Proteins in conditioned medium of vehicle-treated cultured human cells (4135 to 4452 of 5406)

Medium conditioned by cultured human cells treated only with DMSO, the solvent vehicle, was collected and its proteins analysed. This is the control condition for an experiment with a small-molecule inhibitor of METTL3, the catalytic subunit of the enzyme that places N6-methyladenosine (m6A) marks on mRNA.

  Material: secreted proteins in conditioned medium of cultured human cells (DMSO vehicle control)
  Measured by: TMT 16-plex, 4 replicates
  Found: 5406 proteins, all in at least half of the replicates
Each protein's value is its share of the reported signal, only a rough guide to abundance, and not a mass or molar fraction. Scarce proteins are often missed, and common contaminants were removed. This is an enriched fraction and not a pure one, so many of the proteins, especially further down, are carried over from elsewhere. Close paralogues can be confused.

KATNB1 (Katanin p80 WD40 repeat-containing subunit B1): 6.3 ppm, usual location: cytoplasm and cytoskeleton; MYCBP (c-Myc-binding protein): 6.3 ppm, usual location: cytoplasm and nucleus; NMD3 (60S ribosomal export protein NMD3): 6.3 ppm, usual location: cytoplasm and nucleus; ACADS (Short-chain specific acyl-CoA dehydrogenase, mitochondrial): 6.3 ppm, usual location: mitochondrion; MFSD5 (Molybdate-anion transporter): 6.2 ppm, usual location: cell membrane; ERAL1 (GTPase Era, mitochondrial): 6.2 ppm, usual location: mitochondrion; TRAF3IP1 (TRAF3-interacting protein 1): 6.2 ppm, usual location: cytoplasm and cytoskeleton; GPR89A (Golgi pH regulator A): 6.2 ppm, usual location: Golgi; DOCK1 (Dedicator of cytokinesis protein 1): 6.2 ppm, usual location: cytoplasm and membrane; ARMCX3 (Armadillo repeat-containing X-linked protein 3): 6.2 ppm, usual location: mitochondrion and cytoplasm; LYRM7 (Complex III assembly factor LYRM7): 6.2 ppm, usual location: mitochondrion; CCZ1B (Vacuolar fusion protein CCZ1 homolog B): 6.2 ppm, usual location: lysosome; GTF2H2 (General transcription factor IIH subunit 2): 6.2 ppm, usual location: nucleus; MRPL50 (Large ribosomal subunit protein mL50): 6.2 ppm, usual location: mitochondrion; EARS2 (Nondiscriminating glutamyl-tRNA synthetase EARS2, mitochondrial): 6.2 ppm, usual location: mitochondrion; DPYD (Dihydropyrimidine dehydrogenase [NADP(+)]): 6.2 ppm, usual location: cytoplasm; SPRYD7 (SPRY domain-containing protein 7): 6.2 ppm.
KIF1B (Kinesin-like protein KIF1B): 6.2 ppm, usual location: cytoplasm and cytoskeleton; ERI1 (3'-5' exoribonuclease 1): 6.2 ppm, usual location: cytoplasm and nucleus; SYNJ2 (Synaptojanin-2): 6.2 ppm, usual location: cytoplasm and cell membrane; MARK2 (Serine/threonine-protein kinase MARK2): 6.2 ppm, usual location: cell membrane and cytoplasm; TBC1D15 (TBC1 domain family member 15): 6.1 ppm, usual location: cytoplasm; WTAP (Pre-mRNA-splicing regulator WTAP): 6.1 ppm, usual location: nucleus and nucleoplasm; FNBP1L (Formin-binding protein 1-like): 6.1 ppm, usual location: cytoplasm and cytoskeleton; MTARC1 (Mitochondrial amidoxime-reducing component 1): 6.1 ppm, usual location: mitochondrion and membrane; TSPAN31 (Tetraspanin-31): 6.1 ppm, usual location: membrane; FBXL20 (F-box/LRR-repeat protein 20): 6.1 ppm, usual location: cytoplasm; TIMM21 (Mitochondrial import inner membrane translocase subunit Tim21): 6.1 ppm, usual location: mitochondrion; PCDH20 (Protocadherin-20): 6.1 ppm, usual location: cell membrane; TERF2 (Telomeric repeat-binding factor 2): 6.1 ppm, usual location: nucleus and chromosome; FASTKD5 (FAST kinase domain-containing protein 5, mitochondrial): 6.1 ppm, usual location: mitochondrion; TTC17 (Tetratricopeptide repeat protein 17): 6.1 ppm, usual location: cytoplasm and cell membrane; VMA12 (Vacuolar ATPase assembly protein VMA12): 6.1 ppm, usual location: cytoplasmic vesicle and copi-coated vesicle membrane; ENTPD3 (Ectonucleoside triphosphate diphosphohydrolase 3): 6.1 ppm, usual location: cell membrane.
UBAC2 (Ubiquitin-associated domain-containing protein 2): 6.1 ppm, usual location: endoplasmic reticulum; DHX36 (ATP-dependent DNA/RNA helicase DHX36): 6.1 ppm, usual location: nucleus and cytoplasm; SMG8 (Nonsense-mediated mRNA decay factor SMG8): 6.1 ppm; RAB9B (Ras-related protein Rab-9B): 6.1 ppm, usual location: cell membrane and cytoplasmic vesicle; STX8 (Syntaxin-8): 6.1 ppm, usual location: membrane; CDC42EP1 (Cdc42 effector protein 1): 6 ppm, usual location: endomembrane system and cytoplasm; OARD1 (ADP-ribose glycohydrolase OARD1): 6 ppm, usual location: nucleus and nucleoplasm; PUM2 (Pumilio homolog 2): 6 ppm, usual location: cytoplasm and cytoplasmic granule; KIF14 (Kinesin-like protein KIF14): 6 ppm, usual location: nucleus and cytoplasm; PPT2 (Lysosomal thioesterase PPT2): 6 ppm, usual location: lysosome; CPNE2 (Copine-2): 6 ppm, usual location: cytoplasm and nucleus; USP6NL (USP6 N-terminal-like protein): 6 ppm, usual location: Golgi and cytoplasmic vesicle; GPATCH8 (G patch domain-containing protein 8): 6 ppm; PDE8A (High affinity cAMP-specific and IBMX-insensitive 3',5'-cyclic phosphodiesterase 8A): 6 ppm; ST7 (Suppressor of tumorigenicity 7 protein): 6 ppm, usual location: membrane; GATB (Glutamyl-tRNA(Gln) amidotransferase subunit B, mitochondrial): 6 ppm, usual location: mitochondrion; KIF15 (Kinesin-like protein KIF15): 6 ppm, usual location: cytoplasm and cytoskeleton.
URI1 (Unconventional prefoldin RPB5 interactor 1): 5.9 ppm, usual location: nucleus and cytoplasm; STS (Steryl-sulfatase): 5.9 ppm, usual location: cytoplasmic vesicle and secretory vesicle; MORC3 (MORC family CW-type zinc finger protein 3): 5.9 ppm, usual location: nucleus and nucleoplasm; MAX (Protein max): 5.9 ppm, usual location: nucleus and cell projection; BROX (BRO1 domain-containing protein BROX): 5.9 ppm, usual location: nucleus; ASCC1 (Activating signal cointegrator 1 complex subunit 1): 5.9 ppm, usual location: nucleus; TOMM22 (Mitochondrial import receptor subunit TOM22 homolog): 5.9 ppm, usual location: mitochondrion; VPS18 (Vacuolar protein sorting-associated protein 18 homolog): 5.9 ppm, usual location: late endosome membrane and lysosome; MATN3 (Matrilin-3): 5.9 ppm, usual location: secreted; WDR36 (WD repeat-containing protein 36): 5.9 ppm, usual location: nucleus and nucleolus; UBE2R2 (Ubiquitin-conjugating enzyme E2 R2): 5.9 ppm; POLG (DNA polymerase subunit gamma-1): 5.9 ppm, usual location: mitochondrion; ANAPC5 (Anaphase-promoting complex subunit 5): 5.9 ppm, usual location: nucleus and cytoplasm; PHC3 (Polyhomeotic-like protein 3): 5.9 ppm, usual location: nucleus; PEX11B (Peroxisomal membrane protein 11B): 5.9 ppm, usual location: peroxisome; PDCD4 (Programmed cell death protein 4): 5.9 ppm, usual location: nucleus and cytoplasm; SURF6 (Surfeit locus protein 6): 5.9 ppm, usual location: nucleus and nucleoplasm.
SIRT5 (NAD-dependent protein deacylase sirtuin-5, mitochondrial): 5.9 ppm, usual location: mitochondrion and cytoplasm; PJA2 (E3 ubiquitin-protein ligase Praja-2): 5.9 ppm, usual location: cytoplasm and cell membrane; PPIL2 (RING-type E3 ubiquitin-protein ligase PPIL2): 5.8 ppm, usual location: nucleus; SLAIN1 (SLAIN motif-containing protein 1): 5.8 ppm, usual location: cytoplasm and cytoskeleton; ABCC3 (ATP-binding cassette sub-family C member 3): 5.8 ppm, usual location: basolateral cell membrane and basal cell membrane; RBM34 (RNA-binding protein 34): 5.8 ppm, usual location: nucleus and nucleolus; MICAL1 ([F-actin]-monooxygenase MICAL1): 5.8 ppm, usual location: cytoplasm and cytoskeleton; NAT14 (Probable N-acetyltransferase 14): 5.8 ppm, usual location: membrane; HDAC6 (Protein deacetylase HDAC6): 5.8 ppm, usual location: cytoplasm and cytoskeleton; USP19 (Ubiquitin carboxyl-terminal hydrolase 19): 5.8 ppm, usual location: endoplasmic reticulum; ATP7A (Copper-transporting ATPase 1): 5.8 ppm, usual location: Golgi and cell membrane; TK2 (Thymidine kinase 2, mitochondrial): 5.8 ppm, usual location: mitochondrion; ARHGEF17 (Rho guanine nucleotide exchange factor 17): 5.7 ppm; CKAP2 (Cytoskeleton-associated protein 2): 5.7 ppm, usual location: cytoplasm and cytoskeleton; CYCS (Cytochrome c): 5.7 ppm, usual location: mitochondrion; MTERF4 (Transcription termination factor 4, mitochondrial): 5.7 ppm, usual location: mitochondrion; RIDA (2-iminobutanoate/2-iminopropanoate deaminase): 5.7 ppm, usual location: cytoplasm and nucleus.
TKFC (Triokinase/FMN cyclase): 5.7 ppm; PCCA (Propionyl-CoA carboxylase alpha chain, mitochondrial): 5.7 ppm, usual location: mitochondrion; FDX2 (Ferredoxin-2, mitochondrial): 5.7 ppm, usual location: mitochondrion; BMP2K (BMP-2-inducible protein kinase): 5.7 ppm, usual location: nucleus; GORAB (RAB6-interacting golgin): 5.7 ppm, usual location: cytoplasm and Golgi; RTN1 (Reticulon-1): 5.7 ppm, usual location: endoplasmic reticulum and Golgi; PSG9 (Pregnancy-specific beta-1-glycoprotein 9): 5.7 ppm, usual location: secreted; STAU2 (Double-stranded RNA-binding protein Staufen homolog 2): 5.7 ppm, usual location: cytoplasm and nucleus; NEURL4 (Neuralized-like protein 4): 5.7 ppm, usual location: cytoplasm and cytoskeleton; HIRA (Protein HIRA): 5.7 ppm, usual location: nucleus and pml body; GALT (Galactose-1-phosphate uridylyltransferase): 5.7 ppm; PCSK5 (Proprotein convertase subtilisin/kexin type 5): 5.7 ppm, usual location: secreted and endomembrane system; SLC35E1 (Solute carrier family 35 member E1): 5.7 ppm, usual location: membrane; SMYD3 (Histone-lysine N-methyltransferase SMYD3): 5.6 ppm, usual location: cytoplasm and nucleus; COA3 (Cytochrome c oxidase assembly factor 3 homolog, mitochondrial): 5.6 ppm, usual location: mitochondrion; RAF1 (RAF proto-oncogene serine/threonine-protein kinase): 5.6 ppm, usual location: cytoplasm and cell membrane; ARMC8 (Armadillo repeat-containing protein 8): 5.6 ppm, usual location: nucleus and cytoplasm.
MLST8 (Target of rapamycin complex subunit LST8): 5.6 ppm, usual location: lysosome and cytoplasm; GTF2E1 (General transcription factor IIE subunit 1): 5.6 ppm, usual location: nucleus; INPP4B (Inositol polyphosphate 4-phosphatase type II): 5.6 ppm; HSPB8 (Heat shock protein beta-8): 5.6 ppm, usual location: cytoplasm and nucleus; EMC3 (ER membrane protein complex subunit 3): 5.6 ppm, usual location: endoplasmic reticulum; USP3 (Ubiquitin carboxyl-terminal hydrolase 3): 5.6 ppm, usual location: nucleus and cytoplasm; SMG9 (Nonsense-mediated mRNA decay factor SMG9): 5.6 ppm; SCRN3 (Secernin-3): 5.6 ppm; POLE (DNA polymerase epsilon catalytic subunit A): 5.6 ppm, usual location: nucleus; BRAT1 (Integrator complex assembly factor BRAT1): 5.6 ppm, usual location: nucleus and cytoplasm; CNNM3 (Metal transporter CNNM3): 5.6 ppm, usual location: cell membrane; ZEB1 (Zinc finger E-box-binding homeobox 1): 5.6 ppm, usual location: nucleus; EXOC6 (Exocyst complex component 6): 5.6 ppm, usual location: cytoplasm and perinuclear region; UPF3B (Regulator of nonsense transcripts 3B): 5.6 ppm, usual location: nucleus and cytoplasm; CFDP1 (Craniofacial development protein 1): 5.5 ppm, usual location: chromosome and centromere; BET1L (BET1-like protein): 5.5 ppm, usual location: Golgi; MFAP1 (Microfibrillar-associated protein 1): 5.5 ppm, usual location: nucleus.
TCIRG1 (V-type proton ATPase 116 kDa subunit a 3): 5.5 ppm, usual location: membrane; TMCC1 (Transmembrane and coiled-coil domains protein 1): 5.5 ppm, usual location: endoplasmic reticulum; CASC3 (Protein CASC3): 5.5 ppm, usual location: cytoplasm and perinuclear region; TGFBR1 (TGF-beta receptor type-1): 5.5 ppm, usual location: cell membrane and cell junction; EPHA4 (Ephrin type-A receptor 4): 5.5 ppm, usual location: cell membrane and cell projection; TRIM3 (Tripartite motif-containing protein 3): 5.5 ppm, usual location: cytoplasm and early endosome; USP17L4 (Inactive ubiquitin carboxyl-terminal hydrolase 17-like protein 4): 5.5 ppm, usual location: nucleus and endoplasmic reticulum; HACL1 (2-hydroxyacyl-CoA lyase 1): 5.5 ppm, usual location: peroxisome; CYHR1 (Cysteine and histidine-rich protein 1): 5.5 ppm; LAS1L (Ribosomal biogenesis protein LAS1L): 5.5 ppm, usual location: nucleus and nucleolus; LRRC20 (Leucine-rich repeat-containing protein 20): 5.5 ppm; PDCD6 (Programmed cell death protein 6): 5.5 ppm, usual location: endoplasmic reticulum and cytoplasmic vesicle; MICAL3 ([F-actin]-monooxygenase MICAL3): 5.5 ppm, usual location: cytoplasm and cell cortex; ELP6 (Elongator complex protein 6): 5.5 ppm, usual location: cytoplasm and nucleus; EIF2B4 (Translation initiation factor eIF2B subunit delta): 5.5 ppm, usual location: cytoplasm and cytosol; SLC4A7 (Sodium bicarbonate cotransporter 3): 5.4 ppm, usual location: basolateral cell membrane and apical cell membrane; CEBPZ (CCAAT/enhancer-binding protein zeta): 5.4 ppm, usual location: nucleus.
SLC12A2 (Solute carrier family 12 member 2): 5.4 ppm, usual location: basolateral cell membrane; GINS4 (DNA replication complex GINS protein SLD5): 5.4 ppm, usual location: nucleus and chromosome; ARL13B (ADP-ribosylation factor-like protein 13B): 5.4 ppm, usual location: cell projection and cilium membrane; SH3BGRL2 (SH3 domain-binding glutamic acid-rich-like protein 2): 5.4 ppm, usual location: nucleus; KCTD10 (BTB/POZ domain-containing adapter for CUL3-mediated RhoA degradation protein 3): 5.4 ppm, usual location: nucleus; INTS2 (Integrator complex subunit 2): 5.4 ppm, usual location: nucleus and cytoplasm; DICER1 (Endoribonuclease Dicer): 5.4 ppm, usual location: cytoplasm and perinuclear region; GATC (Glutamyl-tRNA(Gln) amidotransferase subunit C, mitochondrial): 5.4 ppm, usual location: mitochondrion; PLK1 (Serine/threonine-protein kinase PLK1): 5.4 ppm, usual location: nucleus and chromosome; RRP8 (Ribosomal RNA-processing protein 8): 5.4 ppm, usual location: nucleus and nucleolus; LIPA (Lysosomal acid lipase/cholesteryl ester hydrolase): 5.3 ppm, usual location: lysosome; CHCHD1 (Small ribosomal subunit protein mS37): 5.3 ppm, usual location: mitochondrion and nucleus; GSDMD (Gasdermin-D): 5.3 ppm, usual location: cytoplasm and cytosol; GALK2 (N-acetylgalactosamine kinase): 5.3 ppm; SDF2 (Stromal cell-derived factor 2): 5.3 ppm, usual location: secreted; MTA1 (Metastasis-associated protein MTA1): 5.3 ppm, usual location: nucleus and cytoplasm; CLCN3 (H(+)/Cl(-) exchange transporter 3): 5.3 ppm, usual location: early endosome membrane and late endosome membrane.
CDK5RAP1 (Mitochondrial tRNA methylthiotransferase CDK5RAP1): 5.3 ppm, usual location: mitochondrion; PLEKHA6 (Pleckstrin homology domain-containing family A member 6): 5.3 ppm; PIK3C2A (Phosphatidylinositol 4-phosphate 3-kinase C2 domain-containing subunit alpha): 5.3 ppm, usual location: cell membrane and cytoplasmic vesicle; VANGL1 (Vang-like protein 1): 5.3 ppm, usual location: cell membrane; PCGF2 (Polycomb group RING finger protein 2): 5.3 ppm, usual location: nucleus; RBM7 (RNA-binding protein 7): 5.3 ppm, usual location: nucleus and nucleoplasm; TMEM9B (Transmembrane protein 9B): 5.3 ppm, usual location: lysosome and early endosome membrane; NOP14 (Nucleolar protein 14): 5.2 ppm, usual location: nucleus and nucleolus; PTPN14 (Tyrosine-protein phosphatase non-receptor type 14): 5.2 ppm, usual location: cytoplasm and cytoskeleton; FAM98C (Protein FAM98C): 5.2 ppm; AKAP10 (A-kinase anchor protein 10, mitochondrial): 5.2 ppm, usual location: mitochondrion and membrane; TTC5 (Tetratricopeptide repeat protein 5): 5.2 ppm, usual location: nucleus and cytoplasm; MIDEAS (Mitotic deacetylase-associated SANT domain protein): 5.2 ppm, usual location: nucleus; PMAIP1 (Phorbol-12-myristate-13-acetate-induced protein 1): 5.2 ppm, usual location: mitochondrion; BCCIP (BRCA2 and CDKN1A-interacting protein): 5.2 ppm, usual location: nucleus and cytoplasm; SPRY2 (Protein sprouty homolog 2): 5.2 ppm, usual location: cytoplasm and cytoskeleton; PSMG2 (Proteasome assembly chaperone 2): 5.2 ppm, usual location: nucleus.
RAD1 (Cell cycle checkpoint protein RAD1): 5.2 ppm, usual location: nucleus; ERN1 (Serine/threonine-protein kinase/endoribonuclease IRE1): 5.2 ppm, usual location: endoplasmic reticulum; PHC2 (Polyhomeotic-like protein 2): 5.2 ppm, usual location: nucleus; NARS2 (Asparaginyl-tRNA synthetase): 5.2 ppm, usual location: mitochondrion; MID1 (E3 ubiquitin-protein ligase Midline-1): 5.2 ppm, usual location: cytoplasm and cytoskeleton; PAM16 (Mitochondrial import inner membrane translocase subunit TIM16): 5.1 ppm, usual location: mitochondrion; GTF2B (Transcription initiation factor IIB): 5.1 ppm, usual location: nucleus and chromosome; STARD3 (StAR-related lipid transfer protein 3): 5.1 ppm, usual location: late endosome membrane; WRAP53 (Telomerase Cajal body protein 1): 5.1 ppm, usual location: nucleus and cajal body; DIMT1 (Dimethyladenosine transferase): 5.1 ppm, usual location: nucleus and nucleoplasm; MSRA (Mitochondrial peptide methionine sulfoxide reductase): 5.1 ppm, usual location: mitochondrion and cytoplasm; MON1B (Vacuolar fusion protein MON1 homolog B): 5.1 ppm; BOP1 (Ribosome biogenesis protein BOP1): 5.1 ppm, usual location: nucleus and nucleolus; GID8 (Glucose-induced degradation protein 8 homolog): 5.1 ppm, usual location: cytoplasm and nucleus; SH3GLB2 (Endophilin-B2): 5.1 ppm, usual location: cytoplasm; MRPL10 (Large ribosomal subunit protein uL10m): 5.1 ppm, usual location: mitochondrion; POGZ (Pogo transposable element with ZNF domain): 5.1 ppm, usual location: nucleus and chromosome.
GGA3 (ADP-ribosylation factor-binding protein GGA3): 5.1 ppm, usual location: Golgi and endosome membrane; EP400 (E1A-binding protein p400): 5.1 ppm, usual location: nucleus; SLC16A7 (Monocarboxylate transporter 2): 5.1 ppm, usual location: cell membrane and basolateral cell membrane; OLFML3 (Olfactomedin-like protein 3): 5.1 ppm, usual location: secreted; LRRC8A (Volume-regulated anion channel subunit LRRC8A): 5.1 ppm, usual location: cell membrane and lysosome; TARBP2 (RISC-loading complex subunit TARBP2): 5.1 ppm, usual location: cytoplasm and perinuclear region; LANCL2 (LanC-like protein 2): 5.1 ppm, usual location: nucleus and cytoplasm; UBR1 (E3 ubiquitin-protein ligase UBR1): 5.1 ppm, usual location: cytoplasm and cytosol; RPAP1 (RNA polymerase II-associated protein 1): 5.1 ppm, usual location: nucleus; RETREG3 (Reticulophagy regulator 3): 5.1 ppm, usual location: endoplasmic reticulum; NDUFB9 (NADH dehydrogenase [ubiquinone] 1 beta subcomplex subunit 9): 5.1 ppm, usual location: mitochondrion; TRIO (Triple functional domain protein): 5 ppm, usual location: cytoplasm and cell projection; SAMD1 (Sterile alpha motif domain-containing protein 1): 5 ppm, usual location: nucleus and chromosome; OBSL1 (Obscurin-like protein 1): 5 ppm, usual location: cytoplasm and cytoskeleton; TSC22D2 (TSC22 domain family protein 2): 5 ppm; ANKRD27 (Ankyrin repeat domain-containing protein 27): 5 ppm, usual location: early endosome and late endosome; DPM3 (Dolichol-phosphate mannosyltransferase subunit 3): 5 ppm, usual location: endoplasmic reticulum.
OSBPL1A (Oxysterol-binding protein-related protein 1): 5 ppm, usual location: late endosome; TBC1D23 (TBC1 domain family member 23): 5 ppm, usual location: Golgi and cytoplasmic vesicle; RHOT1 (Mitochondrial Rho GTPase 1): 5 ppm, usual location: mitochondrion; GATAD2B (Transcriptional repressor p66-beta): 5 ppm, usual location: nucleus and chromosome; GTPBP3 (5-taurinomethyluridine-[tRNA] synthase subunit GTPB3, mitochondrial): 5 ppm, usual location: mitochondrion and cytoplasm; BCAS2 (Pre-mRNA-splicing factor SPF27): 5 ppm, usual location: nucleus and nucleolus; COQ7 (NADPH-dependent 3-demethoxyubiquinone 3-hydroxylase, mitochondrial): 5 ppm, usual location: mitochondrion and nucleus; ANAPC10 (Anaphase-promoting complex subunit 10): 5 ppm; CHCHD4 (Mitochondrial intermembrane space import and assembly protein 40): 5 ppm, usual location: mitochondrion; GNL3L (Guanine nucleotide-binding protein-like 3-like protein): 5 ppm, usual location: nucleus and nucleolus; METTL14 (N(6)-adenosine-methyltransferase non-catalytic subunit METTL14): 5 ppm, usual location: nucleus; MAPRE2 (Microtubule-associated protein RP/EB family member 2): 5 ppm, usual location: cytoplasm and cytoskeleton; FBXL2 (F-box/LRR-repeat protein 2): 5 ppm, usual location: membrane; ITSN1 (Intersectin-1): 5 ppm, usual location: endomembrane system and synapse; TAB2 (TGF-beta-activated kinase 1 and MAP3K7-binding protein 2): 5 ppm, usual location: membrane and endosome membrane; ZMYM4 (Zinc finger MYM-type protein 4): 5 ppm; ANKRD54 (Ankyrin repeat domain-containing protein 54): 5 ppm, usual location: nucleus and cytoplasm.
NDC1 (Nucleoporin NDC1): 5 ppm, usual location: nucleus and nuclear pore complex; KDM1A (Lysine-specific histone demethylase 1A): 4.9 ppm, usual location: nucleus and chromosome; MMP3 (Stromelysin-1): 4.9 ppm, usual location: secreted and extracellular space; TBC1D10A (TBC1 domain family member 10A): 4.9 ppm, usual location: cell projection and microvillus; ENTPD7 (Ectonucleoside triphosphate diphosphohydrolase 7): 4.9 ppm, usual location: cytoplasmic vesicle membrane; UBR5 (E3 ubiquitin-protein ligase UBR5): 4.9 ppm, usual location: nucleus and cytoplasm; CALCOCO1 (Calcium-binding and coiled-coil domain-containing protein 1): 4.9 ppm, usual location: cytoplasm and nucleus; CCDC137 (Coiled-coil domain-containing protein 137): 4.9 ppm, usual location: chromosome; MPDU1 (Mannose-P-dolichol utilization defect 1 protein): 4.9 ppm, usual location: membrane; DDX28 (Probable ATP-dependent RNA helicase DDX28): 4.9 ppm, usual location: nucleus and mitochondrion; NELFA (Negative elongation factor A): 4.9 ppm, usual location: nucleus; TNFRSF12A (Tumor necrosis factor receptor superfamily member 12A): 4.9 ppm, usual location: membrane; C17orf75 (Protein Njmu-R1): 4.9 ppm, usual location: Golgi and cytoplasmic vesicle; MRPS11 (Small ribosomal subunit protein uS11m): 4.9 ppm, usual location: mitochondrion; SRP19 (Signal recognition particle 19 kDa protein): 4.9 ppm, usual location: cytoplasm and nucleus; PIGK (GPI-anchor transamidase): 4.9 ppm, usual location: endoplasmic reticulum; SLC37A4 (Glucose-6-phosphate exchanger SLC37A4): 4.9 ppm, usual location: endoplasmic reticulum.
FAM177A1 (Protein FAM177A1): 4.8 ppm; SLBP (Histone RNA hairpin-binding protein): 4.8 ppm, usual location: cytoplasm and nucleus; NSUN4 (5-cytosine rRNA methyltransferase NSUN4): 4.8 ppm, usual location: mitochondrion; RRP1B (Ribosomal RNA processing protein 1 homolog B): 4.8 ppm, usual location: nucleus and nucleolus; RANBP3 (Ran-binding protein 3): 4.8 ppm, usual location: cytoplasm and nucleus; SUGP2 (SURP and G-patch domain-containing protein 2): 4.8 ppm, usual location: nucleus; SRD5A3 (Polyprenal reductase): 4.8 ppm, usual location: endoplasmic reticulum; ZC3H7B (Zinc finger CCCH domain-containing protein 7B): 4.8 ppm, usual location: nucleus; CNOT11 (CCR4-NOT transcription complex subunit 11): 4.8 ppm, usual location: cytoplasm and nucleus; RIN1 (Ras and Rab interactor 1): 4.8 ppm, usual location: cytoplasm and membrane; IGBP1 (Immunoglobulin-binding protein 1): 4.8 ppm, usual location: cytoplasm; RMDN2 (Regulator of microtubule dynamics protein 2): 4.8 ppm, usual location: membrane and cytoplasm; MIER1 (Mesoderm induction early response protein 1): 4.8 ppm, usual location: nucleus and cytoplasm; MED1 (Mediator of RNA polymerase II transcription subunit 1): 4.8 ppm, usual location: nucleus; MCAT (Malonyl-CoA-acyl carrier protein transacylase, mitochondrial): 4.8 ppm, usual location: mitochondrion; MINK1 (Misshapen-like kinase 1): 4.8 ppm, usual location: cytoplasm and postsynaptic density; C8orf33 (UPF0488 protein C8orf33): 4.7 ppm.
DPY19L4 (Probable C-mannosyltransferase DPY19L4): 4.7 ppm, usual location: membrane; RHOT2 (Mitochondrial Rho GTPase 2): 4.7 ppm, usual location: mitochondrion; RTL8C (Retrotransposon Gag-like protein 8C): 4.7 ppm; ARL1 (ADP-ribosylation factor-like protein 1): 4.7 ppm, usual location: Golgi and membrane; SLC41A3 (Solute carrier family 41 member 3): 4.7 ppm, usual location: mitochondrion; PRORP (Mitochondrial ribonuclease P catalytic subunit): 4.7 ppm, usual location: mitochondrion; TMEM41B (Transmembrane protein 41B): 4.7 ppm, usual location: endoplasmic reticulum and endomembrane system; SEC61G (Protein transport protein Sec61 subunit gamma): 4.7 ppm, usual location: endoplasmic reticulum; YJU2 (Splicing factor YJU2): 4.7 ppm, usual location: nucleus; OXNAD1 (Oxidoreductase NAD-binding domain-containing protein 1): 4.7 ppm; LYRM4 (LYR motif-containing protein 4): 4.7 ppm, usual location: mitochondrion and nucleus; NSMCE1 (Non-structural maintenance of chromosomes element 1 homolog): 4.7 ppm, usual location: nucleus and chromosome; LRRN1 (Leucine-rich repeat neuronal protein 1): 4.7 ppm, usual location: membrane; RUNX1 (Runt-related transcription factor 1): 4.7 ppm, usual location: nucleus; SLC29A1 (Equilibrative nucleoside transporter 1): 4.7 ppm, usual location: basolateral cell membrane and apical cell membrane; MORC2 (ATPase MORC2): 4.7 ppm, usual location: nucleus and cytoplasm; PRPF18 (Pre-mRNA-splicing factor 18): 4.7 ppm, usual location: nucleus.
FAM234A (Protein FAM234A): 4.7 ppm, usual location: membrane; UNC93B1 (Protein unc-93 homolog B1): 4.7 ppm, usual location: endoplasmic reticulum and endosome; FNDC3A (Fibronectin type-III domain-containing protein 3A): 4.7 ppm, usual location: Golgi; EPN1 (Epsin-1): 4.7 ppm, usual location: cytoplasm and cell membrane; DNAJC5 (DnaJ homolog subfamily C member 5): 4.7 ppm, usual location: cytoplasm and cytosol; MRPL27 (Large ribosomal subunit protein bL27m): 4.7 ppm, usual location: mitochondrion; PDK2 ([Pyruvate dehydrogenase (acetyl-transferring)] kinase isozyme 2, mitochondrial): 4.7 ppm, usual location: mitochondrion; NAA20 (N-alpha-acetyltransferase 20): 4.7 ppm, usual location: cytoplasm and nucleus; ABHD13 (Protein ABHD13): 4.7 ppm, usual location: membrane; BTF3L4 (Transcription factor BTF3 homolog 4): 4.7 ppm; STEEP1 (STING ER exit protein): 4.7 ppm, usual location: cytoplasm and endoplasmic reticulum; KIAA1671 (Uncharacterized protein KIAA1671): 4.6 ppm; RFT1 (Man(5)GlcNAc(2)-PP-dolichol translocation protein RFT1): 4.6 ppm, usual location: endoplasmic reticulum; SDHC (Succinate dehydrogenase cytochrome b560 subunit, mitochondrial): 4.6 ppm, usual location: mitochondrion; GLYR1 (Cytokine-like nuclear factor N-PAC): 4.6 ppm, usual location: nucleus and chromosome; TAF6 (Transcription initiation factor TFIID subunit 6): 4.6 ppm, usual location: nucleus; ALDH3A1 (Aldehyde dehydrogenase, dimeric NADP-preferring): 4.6 ppm, usual location: cytoplasm.
NFKBIE (NF-kappa-B inhibitor epsilon): 4.6 ppm, usual location: cytoplasm; STK39 (STE20/SPS1-related proline-alanine-rich protein kinase): 4.6 ppm, usual location: cytoplasm and nucleus; AP3M1 (AP-3 complex subunit mu-1): 4.6 ppm, usual location: Golgi and cytoplasmic vesicle membrane; PHYHD1 (Phytanoyl-CoA dioxygenase domain-containing protein 1): 4.6 ppm; COG1 (Conserved oligomeric Golgi complex subunit 1): 4.6 ppm, usual location: Golgi; CMC1 (COX assembly mitochondrial protein homolog): 4.6 ppm, usual location: mitochondrion; CLASP1 (CLIP-associating protein 1): 4.6 ppm, usual location: cytoplasm and cytoskeleton; POMK (Protein O-mannose kinase): 4.6 ppm, usual location: endoplasmic reticulum; SCAF1 (Splicing factor, arginine/serine-rich 19): 4.6 ppm, usual location: nucleus; KATNAL1 (Katanin p60 ATPase-containing subunit A-like 1): 4.6 ppm, usual location: cytoplasm and cytoskeleton; SLC39A7 (Zinc transporter SLC39A7): 4.6 ppm, usual location: endoplasmic reticulum and Golgi; ASS1 (Argininosuccinate synthase): 4.6 ppm, usual location: cytoplasm and cytosol; WRNIP1 (ATPase WRNIP1): 4.6 ppm, usual location: nucleus and cytoplasm; CLASP2 (CLIP-associating protein 2): 4.6 ppm, usual location: cytoplasm and cytoskeleton; ATRX (Transcriptional regulator ATRX): 4.6 ppm, usual location: nucleus and chromosome; FCHSD1 (F-BAR and double SH3 domains protein 1): 4.5 ppm, usual location: cytoplasm and perikaryon; ABCB6 (ATP-binding cassette sub-family B member 6): 4.5 ppm, usual location: cell membrane and mitochondrion.
PDSS2 (All trans-polyprenyl-diphosphate synthase PDSS2): 4.5 ppm, usual location: mitochondrion; RNF31 (E3 ubiquitin-protein ligase RNF31): 4.5 ppm, usual location: cytoplasm; ZDHHC6 (Palmitoyltransferase ZDHHC6): 4.5 ppm, usual location: endoplasmic reticulum; SLC35A1 (CMP-sialic acid transporter): 4.5 ppm, usual location: Golgi; ETNK1 (Ethanolamine kinase 1): 4.5 ppm, usual location: cytoplasm; TBC1D5 (TBC1 domain family member 5): 4.5 ppm, usual location: endosome membrane and cytoplasmic vesicle; LRP12 (Low-density lipoprotein receptor-related protein 12): 4.5 ppm, usual location: membrane and coated pit; EMC9 (ER membrane protein complex subunit 9): 4.5 ppm, usual location: endoplasmic reticulum; VEZF1 (Vascular endothelial zinc finger 1): 4.5 ppm, usual location: nucleus; ARHGEF11 (Rho guanine nucleotide exchange factor 11): 4.5 ppm, usual location: cytoplasm and membrane; ORC2 (Origin recognition complex subunit 2): 4.5 ppm, usual location: nucleus; ZNF706 (Zinc finger protein 706): 4.5 ppm, usual location: cytoplasm and nucleus.